# LOC100273645 (60S ribosomal protein L13), Zea mays

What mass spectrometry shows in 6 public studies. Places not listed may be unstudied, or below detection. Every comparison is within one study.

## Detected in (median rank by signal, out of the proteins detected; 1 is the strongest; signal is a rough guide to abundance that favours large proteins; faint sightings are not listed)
root (Zea mays with Herbaspirillum seropedicae) — rank 290 of 1000 (1 study)
root — rank 570 of 1200 (3 studies, 410 to 780)
leaf — rank 780 of 1400 (2 studies, 740 to 810)
embryo — rank 940 of 1700 (1 study)

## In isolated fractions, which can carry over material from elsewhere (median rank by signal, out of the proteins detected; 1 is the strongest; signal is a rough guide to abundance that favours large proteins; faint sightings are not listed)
root, soluble fraction — rank 21 of 1100 (1 study)

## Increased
PEG osmotic stress vs control in sensitive line, in leaves of popcorn maize seedlings of the osmotic-sensitive inbred line 1877-3: 2.2× (n=3)

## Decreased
low nitrogen (10% N) vs high nitrogen (100% N), in leaves of popcorn inbred line P2 (high nitrogen use efficiency) at V6 stage: 2.1× (n=3)
PEG osmotic stress vs control in tolerant line, in leaves of popcorn maize seedlings of the osmotic-tolerant inbred line 1824-2: 1.9× (n=3)